**Polar metabolites of the mouse fetal liver at embryonic day 10.5, positive-ion HILIC LC-MS**

Livers were dissected from mouse fetuses at embryonic day 10.5, carried by wild-type dams with normal blood glucose. Each dam had been fasted overnight and then infused with 13C-labelled glucose for three hours before collection. At this stage the fetal liver is a small, newly formed organ that is becoming a major site of blood-cell production rather than a mature metabolic organ. Extracts were analysed by HILIC chromatography with positive-ion mass spectrometry.

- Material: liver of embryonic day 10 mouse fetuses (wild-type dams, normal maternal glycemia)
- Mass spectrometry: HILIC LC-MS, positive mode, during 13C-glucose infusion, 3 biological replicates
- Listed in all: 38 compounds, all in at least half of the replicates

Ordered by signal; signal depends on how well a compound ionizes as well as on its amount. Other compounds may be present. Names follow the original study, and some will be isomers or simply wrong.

| rank | name | seen in |
| --- | --- | --- |
| 1 | Phosphocholine | 3/3 |
| 2 | Creatine | 3/3 |
| 3 | Proline | 3/3 |
| 4 | Glycerophosphocholine | 3/3 |
| 5 | Valine | 3/3 |
| 6 | Leucine or Isoleucine | 3/3 |
| 7 | Phenylalanine | 3/3 |
| 8 | Alanine | 3/3 |
| 9 | Threonine | 3/3 |
| 10 | Lysine | 3/3 |
| 11 | Methionine | 3/3 |
| 12 | Arginine | 3/3 |
| 13 | Choline | 3/3 |
| 14 | S-Adenosylmethionine | 3/3 |
| 15 | Asparagine | 3/3 |
| 16 | Nicotinamide | 3/3 |
| 17 | Adenosine | 3/3 |
| 18 | Ornithine | 3/3 |
| 19 | Aspartic acid | 3/3 |
| 20 | gamma-Butyrobetaine | 3/3 |
| 21 | Serine | 3/3 |
| 22 | NAD+ | 3/3 |
| 23 | Creatinine | 3/3 |
| 24 | Sarcosine | 3/3 |
| 25 | 5'-Methylthioadenosine | 3/3 |
| 26 | Glycine | 3/3 |
| 27 | Citrulline | 3/3 |
| 28 | Methionine sulfoxide | 3/3 |
| 29 | CDP-choline | 3/3 |
| 30 | Kynurenine | 3/3 |
| 31 | N6,N6,N6-Trimethyllysine | 3/3 |
| 32 | AIR | 3/3 |
| 33 | Kynurenic acid | 3/3 |
| 34 | Cystathionine | 3/3 |
| 35 | 1-Methylnicotinamide | 3/3 |
| 36 | NADP+ | 2/3 |
| 37 | 3-Hydroxy-trimethyllysine | 3/3 |
| 38 | Riboflavin | 2/3 |

Phosphocholine, creatine, proline and glycerophosphocholine dominate the list, and valine is unusually prominent. Urea-cycle intermediates such as ornithine and citrulline are detected only at low levels, which fits an organ that is still immature. The tissue contains many developing blood cells.